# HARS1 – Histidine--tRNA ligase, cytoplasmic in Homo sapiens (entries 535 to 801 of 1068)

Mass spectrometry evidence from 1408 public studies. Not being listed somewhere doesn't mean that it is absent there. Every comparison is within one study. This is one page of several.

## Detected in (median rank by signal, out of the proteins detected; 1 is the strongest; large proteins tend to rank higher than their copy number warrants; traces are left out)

- pancreatic duct-like organoids; no. 990 of 4200 (1 study)
- peripheral blood leukemia cells; no. 1100 of 5600 (3 studies, 1100 to 1600)
- Calu-3 cells (Homo sapiens with Severe acute respiratory syndrome coronavirus 2); no. 1300 of 7400 (4 studies, 510 to 1700)
- SUP-T1 cells; no. 790 of 2700 (2 studies, 610 to 980)
- adipose-derived stem cells; no. 850 of 3100 (1 study)
- LS174T cells; no. 1100 of 4700 (2 studies, 780 to 1300)
- NB4 cells; no. 1100 of 4900 (2 studies, 1000 to 1100)
- granulosa cells; no. 970 of 4000 (4 studies, 840 to 1300)
- ileum; no. 910 of 3500 (1 study)
- paraganglioma; no. 900 of 3500 (1 study)
- Caki-1 cells; no. 720 of 2200 (3 studies, 660 to 870)
- CD8+ T cells; no. 750 of 2400 (4 studies, 420 to 840)
- pancreatic tumor epithelium; no. 870 of 3200 (1 study)
- UMRC-2 cells; no. 760 of 2400 (1 study)
- medulloblastoma; no. 1400 of 7700 (2 studies, 1300 to 1400)
- monocyte-derived mature dendritic cells (Homo sapiens with Human alphaherpesvirus 2); no. 970 of 3900 (1 study)
- TEX cells; no. 1300 of 6800 (1 study)
- HepAD38 cells; no. 1000 of 4400 (1 study)
- hepatic progenitor cells; no. 910 of 3400 (1 study)
- telencephalic organoids; no. 1200 of 5900 (1 study)
- mature monocyte-derived dendritic cells (Homo sapiens with human herpesvirus 2); no. 970 of 3800 (1 study)
- SK-MEL-28 cells; no. 880 of 3100 (1 study)
- skin dermal-epidermal junction; no. 480 of 920 (1 study)
- HSB-2 cells; no. 910 of 3300 (1 study)
- rectal cancer; no. 1000 of 4000 (1 study)
- H1688 cells; no. 740 of 2200 (1 study)
- UPMM2 cells; no. 860 of 3000 (1 study)
- HPAC cells; no. 780 of 2400 (3 studies, 620 to 860)
- SK-OV-3 cells; no. 1000 of 4400 (4 studies, 760 to 1900)
- iPSC-derived midbrain progenitor cells; no. 1300 of 6700 (1 study)
- tear fluid; no. 820 of 2700 (6 studies, 520 to 1100)
- retinal pigment epithelium; no. 1300 of 7100 (1 study)
- gastric tumor stroma; no. 630 of 1500 (1 study)
- frontal cortex; no. 1000 of 3900 (4 studies, 440 to 1900)
- CD34+ bone marrow cells; no. 1000 of 4100 (1 study)
- intrahepatic cholangiocarcinoma cell lines; no. 830 of 2700 (1 study)
- AML blasts; no. 1200 of 5800 (2 studies, 1100 to 1400)
- embryo; no. 560 of 1200 (1 study)
- lung tumor; no. 1100 of 4700 (5 studies, 910 to 1300)
- NUGC cells; no. 760 of 2200 (1 study)
- perirhinal cortex; no. 1100 of 4900 (1 study)
- maternal-fetal contact region; no. 560 of 1200 (1 study)
- ventricular zone; no. 830 of 2600 (1 study)
- reticulocytes; no. 560 of 1200 (1 study)
- adipocytes; no. 1000 of 3700 (2 studies, 860 to 1100)
- alveoli; no. 610 of 1400 (1 study)
- Merkel cell carcinoma xenograft tumor (Homo sapiens with Mus musculus); no. 1700 of 11000 (1 study)
- THP-1 cells (Homo sapiens with Mycobacterium marinum); no. 910 of 3100 (1 study)
- HPDE cells; no. 830 of 2500 (1 study)
- stem cell-derived cardiomyocyte aggregates; no. 1000 of 4000 (1 study)
- CFPAC-1 cells; no. 780 of 2200 (2 studies, 670 to 880)
- gingival crevicular fluid (Homo sapiens with microbial community); no. 820 of 2500 (1 study)
- ML-2 cells; no. 1300 of 5800 (1 study)
- PL45 cells; no. 830 of 2500 (1 study)
- NLF cells; no. 990 of 3600 (1 study)
- upper respiratory tract swabs (Homo sapiens with Severe acute respiratory syndrome coronavirus 2); no. 580 of 1200 (1 study)
- KBM-7 cells; no. 1400 of 7500 (1 study)
- PeTa cells; no. 1000 of 3700 (1 study)
- macrophages; no. 1000 of 3600 (2 studies, 510 to 1500)
- epidermal keratinocytes; no. 850 of 2600 (2 studies, 840 to 850)
- entorhinal cortex; no. 1200 of 4800 (1 study)
- KYSE-270 cells; no. 1500 of 8300 (1 study)
- NCH82 cells; no. 860 of 2600 (1 study)
- high-grade glioma; no. 1000 of 3500 (2 studies, 530 to 1500)
- Huh-7 Lunet cells; no. 880 of 2700 (1 study)
- thymus; no. 940 of 3100 (1 study)
- Hep3B2.1-7 cells; no. 1400 of 6600 (1 study)
- pancreatic tumor stroma; no. 740 of 1900 (1 study)
- epidermis; no. 730 of 1900 (3 studies, 510 to 990)
- HCT-15 cells; no. 1300 of 5900 (2 studies, 770 to 1800)
- brain; no. 1200 of 5100 (3 studies, 1200 to 1600)
- teratoma; no. 1000 of 3400 (1 study)
- bone marrow mesenchymal stromal cells; no. 1200 of 4800 (2 studies, 860 to 1500)
- temporal cortex; no. 1200 of 4800 (2 studies, 1100 to 1300)
- thoracic aorta; no. 1400 of 6800 (1 study)
- A549-ACE2 cells (Homo sapiens with Severe acute respiratory syndrome-related coronavirus); no. 1300 of 5700 (1 study)
- myotubes; no. 870 of 2500 (3 studies, 610 to 1200)
- patient-derived glioblastoma cells; no. 1100 of 4100 (1 study)
- hepatic stellate cells; no. 1400 of 6400 (1 study)
- KGN cells; no. 1100 of 4100 (3 studies, 840 to 1100)
- Capan-2 cells; no. 850 of 2400 (3 studies, 670 to 1400)
- urinary bladder; no. 960 of 3100 (2 studies, 710 to 1200)
- MUTZ-3 cells; no. 1100 of 4200 (1 study)
- jejunal mucosa; no. 1400 of 6400 (1 study)
- RERF-LC-KJ cells; no. 1000 of 3300 (1 study)
- monocytes; no. 940 of 2900 (4 studies, 680 to 1700)
- iPSC-derived cortical neurons; no. 1300 of 5500 (2 studies, 1000 to 1600)
- SET-2 cells; no. 1300 of 5900 (1 study)
- acute myeloid leukemia cells; no. 1100 of 4300 (1 study)
- placental villi (Homo sapiens with Zika virus); no. 990 of 3200 (1 study)
- thyroid gland; no. 1100 of 4000 (3 studies, 580 to 1800)
- fibroblastic foci; no. 780 of 2000 (2 studies, 700 to 870)
- SU-DIPGXIII cells; no. 900 of 2600 (1 study)
- HFE145 cells; no. 860 of 2400 (1 study)
- IMR-32 cells; no. 1000 of 3200 (1 study)
- dorsolateral prefrontal cortex; no. 940 of 2800 (1 study)
- kidney tubules; no. 1200 of 5000 (1 study)
- JSQ-3 cells; no. 1000 of 3300 (1 study)
- colon mucosa; no. 1100 of 3700 (4 studies, 1000 to 1200)
- prostate cancer organoids; no. 1500 of 7100 (1 study)
- placental villi; no. 1000 of 3200 (1 study)
- HaCaT cells (Homo sapiens with Human alphaherpesvirus 1); no. 1400 of 5800 (1 study)
- fibroblasts (Homo sapiens with Human betaherpesvirus 5); no. 1500 of 6900 (1 study)
- CuFi-5 cells; no. 1100 of 3700 (1 study)
- vertebra bone marrow; no. 1300 of 5400 (1 study)
- colon submucosa/wall; no. 990 of 3000 (1 study)
- platelets; no. 1100 of 3500 (5 studies, 800 to 1300)
- VCaP cells; no. 1400 of 6300 (2 studies, 1000 to 1800)
- hepatocyte-like cells; no. 1000 of 3300 (1 study)
- liver; no. 1200 of 4700 (20 studies, middle half 1000 to 1700)
- ocular surface; no. 720 of 1600 (1 study)
- H1975 cells; no. 1000 of 3000 (1 study)
- astrocytes (Homo sapiens with Human immunodeficiency virus 1 with Severe acute respiratory syndrome coronavirus 2); no. 1400 of 5600 (1 study)
- iPSC-derived cardioids; no. 1200 of 4600 (1 study)
- dentate gyrus; no. 1300 of 4900 (1 study)
- 143B cells; no. 1200 of 4500 (1 study)
- white matter; no. 1000 of 3100 (4 studies, 610 to 1100)
- head and neck squamous cell carcinoma tumor; no. 1800 of 9200 (1 study)
- tonsil; no. 1100 of 3600 (2 studies, 860 to 1400)
- ALL-SIL cells; no. 1100 of 3300 (1 study)
- C3A cells; no. 1100 of 3400 (1 study)
- neutrophils; no. 1000 of 3100 (4 studies, 420 to 1200)
- synovial fibroblasts; no. 1200 of 4100 (2 studies, 1000 to 1400)
- prostate; no. 940 of 2500 (3 studies, 730 to 970)
- esophagus; no. 980 of 2800 (6 studies, 640 to 1300)
- bone marrow stromal stem cells; no. 1100 of 3700 (1 study)
- pancreatic ductal adenocarcinoma xenograft (Homo sapiens with Mus musculus); no. 990 of 2800 (1 study)
- exocrine pancreas parenchyma; no. 930 of 2500 (1 study)
- LGG275 astrocytoma cells; no. 1400 of 5300 (1 study)
- HFFF-TERT fibroblasts (Homo sapiens with human cytomegalovirus); no. 1400 of 5800 (1 study)
- heart; no. 1200 of 4200 (3 studies, 1200 to 1900)
- OE33 cells; no. 1300 of 4600 (2 studies, 1100 to 1400)
- iPSC-derived podocytes; no. 1100 of 3400 (1 study)
- CA1 region of hippocampus; no. 1400 of 5300 (1 study)
- left ventricle myocardium; no. 980 of 2700 (1 study)
- gingival crevicular fluid; no. 560 of 880 (1 study)
- hippocampus; no. 1200 of 4200 (3 studies, 1200 to 1800)
- Huh7 cells (Homo sapiens with MERS coronavirus); no. 1600 of 6900 (1 study)
- colon organoids; no. 1100 of 3300 (3 studies, 850 to 1400)
- Huh7 cells (Homo sapiens with Severe acute respiratory syndrome coronavirus 2); no. 1500 of 5900 (2 studies, 1400 to 1500)
- menstrual blood-derived mesenchymal stem cells; no. 680 of 1300 (1 study)
- blood neutrophils; no. 1200 of 4000 (7 studies, 870 to 1800)
- jejunal enterocytes; no. 1500 of 6200 (1 study)
- skull bone marrow; no. 1300 of 4300 (1 study)
- cardiac microtissue; no. 1100 of 3300 (1 study)
- OMM2.5 cells; no. 1100 of 3400 (1 study)
- HCA2 fibroblasts; no. 850 of 2000 (1 study)
- HepaRG cells; no. 900 of 2200 (2 studies, 830 to 980)
- left atrial appendage; no. 900 of 2200 (1 study)
- cerebral cortex; no. 1400 of 5500 (5 studies, 1100 to 1700)
- Caco-2 cells; no. 1200 of 4000 (6 studies, 490 to 1500)
- iPSC-derived cardiac cells; no. 1600 of 6800 (1 study)
- metastatic pancreatic ductal adenocarcinoma tumor; no. 1600 of 7000 (1 study)
- melanoma tumor; no. 1000 of 2700 (1 study)
- differentiated neurons; no. 1100 of 3200 (1 study)
- double-positive cells; no. 1500 of 5800 (1 study)
- C-33 A cells; no. 720 of 1400 (1 study)
- monocyte-derived mature dendritic cells (Homo sapiens with Human alphaherpesvirus 1); no. 1200 of 3900 (1 study)
- ChiPS4 cells; no. 1200 of 3900 (1 study)
- QH cells; no. 1200 of 3500 (1 study)
- organotypic epidermis; no. 1600 of 6700 (1 study)
- SCC61 cells; no. 1100 of 3300 (1 study)
- MO3.13 cells; no. 1000 of 2600 (2 studies, 670 to 1300)
- NBL-S cells; no. 1200 of 3900 (1 study)
- dermal interstitial fluid; no. 720 of 1300 (1 study)
- peripheral blood leukocytes; no. 1300 of 4100 (1 study)
- pluripotent stem cell-derived neurons; no. 1300 of 4100 (1 study)
- mitral valve; no. 1100 of 3000 (1 study)
- Calu-3 cells; no. 1800 of 7400 (2 studies, 1100 to 2500)
- esophageal epithelium; no. 1000 of 2500 (1 study)
- prostate tumor xenograft; no. 790 of 1500 (1 study)
- ascending colon; no. 980 of 2300 (1 study)
- right ventricle myocardium; no. 1100 of 2600 (1 study)
- ACH-3P cells; no. 1000 of 2600 (1 study)
- decidua; no. 900 of 1900 (1 study)
- anterior lens capsule; no. 1500 of 5500 (1 study)
- HEK293A cells; no. 1400 of 4400 (1 study)
- H226 cells; no. 1200 of 3100 (1 study)
- neurons; no. 1600 of 5800 (1 study)
- KG-1a cells; no. 1600 of 6000 (1 study)
- monocyte-derived macrophages; no. 1400 of 4300 (9 studies, middle half 1000 to 1500)
- NUGC-4 cells; no. 1000 of 2300 (1 study)
- differentiated SH-SY5Y cells; no. 770 of 1300 (1 study)
- brainstem; no. 1400 of 4000 (1 study)
- tumor-associated macrophages; no. 1500 of 4700 (2 studies, 1400 to 1600)
- MKN45 cells; no. 1100 of 2400 (1 study)
- ERα-CALUX cells; no. 1500 of 4700 (1 study)
- SK-MEL-239 cells; no. 1500 of 4700 (1 study)
- myocardium; no. 1200 of 2800 (1 study)
- neural stem cell spheroids; no. 1100 of 2600 (1 study)
- right atrium; no. 1600 of 5200 (2 studies, 1200 to 1900)
- pancreatic tumor; no. 1100 of 2600 (3 studies, 680 to 1400)
- skin tumor; no. 1800 of 6500 (1 study)
- hepatocyte spheroids; no. 1200 of 3200 (3 studies, 870 to 1300)
- endometrial stromal cells; no. 780 of 1300 (1 study)
- premotor cortex; no. 1300 of 3700 (1 study)
- lung; no. 1200 of 3100 (7 studies, 730 to 1500)
- circulating osteoprogenitor cells; no. 1200 of 2900 (1 study)
- KG-1 cells; no. 1700 of 6000 (1 study)
- alveolar type 2 epithelial cells; no. 1100 of 2600 (1 study)
- skeletal muscle; no. 1200 of 3000 (9 studies, middle half 1200 to 1500)
- iPSC-derived cardiomyocyte differentiation culture; no. 1500 of 4400 (1 study)
- subcutaneous adipose tissue; no. 1600 of 4800 (2 studies, 900 to 2200)
- uterine fluid; no. 1100 of 2400 (1 study)
- tear fluid and conjunctival cells; no. 750 of 1100 (1 study)
- KMS-34 cells; no. 1500 of 4700 (1 study)
- oral squamous cell carcinoma tissue; no. 930 of 1700 (1 study)
- OCI cells; no. 1200 of 2900 (1 study)
- bone marrow leukemic blasts; no. 1100 of 2200 (1 study)
- EBC-1 cells; no. 1600 of 5000 (2 studies, 1500 to 1700)
- mature monocyte-derived dendritic cells (Homo sapiens with human herpesvirus 1); no. 1400 of 3800 (1 study)
- kidney; no. 1400 of 3600 (6 studies, 730 to 1600)
- umbilical cord blood; no. 1100 of 2200 (1 study)
- brain organoids (Homo sapiens with Oropouche virus); no. 1700 of 5200 (1 study)
- monocyte-derived dendritic cells; no. 1100 of 2100 (1 study)
- NCI-H660 cells; no. 2300 of 9500 (1 study)
- infrarenal aorta; no. 1100 of 2300 (1 study)
- cultured adipocytes; no. 1800 of 6000 (1 study)
- intestine; no. 1200 of 2600 (1 study)
- thyroid; no. 1000 of 1900 (1 study)
- PEO1 cells; no. 1900 of 6300 (1 study)
- left atrium; no. 1700 of 5300 (1 study)
- MDA-MB-435 cells; no. 1100 of 2000 (1 study)
- lung airway cells; no. 920 of 1500 (1 study)
- kidney cortex; no. 1600 of 4600 (2 studies, 1400 to 1800)
- meningioma; no. 1100 of 2100 (1 study)
- HK-2 cells; no. 1600 of 4600 (2 studies, 1300 to 2000)
- intestinal organoid monolayers (Homo sapiens with microbial community); no. 1900 of 6300 (1 study)
- craniopharyngioma; no. 1700 of 5300 (1 study)
- soleus muscle; no. 1400 of 3600 (1 study)
- HSMM-C3 cells; no. 1600 of 4100 (1 study)
- left ventricle; no. 1700 of 5000 (3 studies, 1100 to 2100)
- carotid atherosclerotic plaque; no. 1400 of 3000 (2 studies, 980 to 1700)
- brainstem organoids; no. 1400 of 3000 (1 study)
- placenta; no. 990 of 1600 (1 study)
- mature scar; no. 930 of 1400 (1 study)
- peripheral blood AML blasts; no. 1900 of 5500 (1 study)
- BPH1 cells; no. 990 of 1600 (1 study)
- drain fluid; no. 960 of 1500 (1 study)
- proximal colon; no. 990 of 1600 (1 study)
- bronchoalveolar lavage fluid; no. 1100 of 2000 (3 studies, 610 to 2100)
- distal colon; no. 1000 of 1600 (1 study)
- cortical neurons; no. 1200 of 2200 (1 study)
- ovary; no. 1500 of 3600 (2 studies, 1500 to 1600)
- OV231 cells; no. 2200 of 7200 (1 study)
- frontal lobe; no. 1400 of 3000 (1 study)
- prostate tumor orthograft (Homo sapiens with Mus musculus); no. 1400 of 3000 (1 study)
- medulla oblongata; no. 1400 of 2900 (1 study)
- cerebellum; no. 1600 of 3700 (3 studies, 1300 to 2000)
- thrombus; no. 1100 of 1800 (2 studies, 660 to 1600)
- meninges; no. 1400 of 2800 (2 studies, 1200 to 1600)
- olfactory bulb; no. 1500 of 3000 (2 studies, 1300 to 1600)
- K029A cells; no. 2200 of 6600 (1 study)
- H1944 cells; no. 1400 of 2700 (1 study)
- hepatocytes; no. 1600 of 3500 (7 studies, 1200 to 2100)
- air-liquid interface bronchial epithelial cultures (Homo sapiens with Rhinovirus C); no. 1200 of 1900 (1 study)
- urine; no. 1300 of 2300 (1 study)
- skin mast cells; no. 1500 of 2900 (1 study)
- pancreatic stroma; no. 1300 of 2000 (1 study)
- femoral artery; no. 1700 of 3600 (1 study)
- surgical drain fluid; no. 1200 of 1700 (1 study)
- lung alveoli; no. 1200 of 1700 (1 study)
- occipital cortex; no. 1800 of 3800 (1 study)
- OMM2.3 cells; no. 1600 of 3300 (1 study)
- olfactory mucosa; no. 1700 of 3300 (1 study)
- diffuse intrinsic pontine glioma cells; no. 1500 of 2600 (1 study)
- induced hepatocytes; no. 2200 of 5900 (1 study)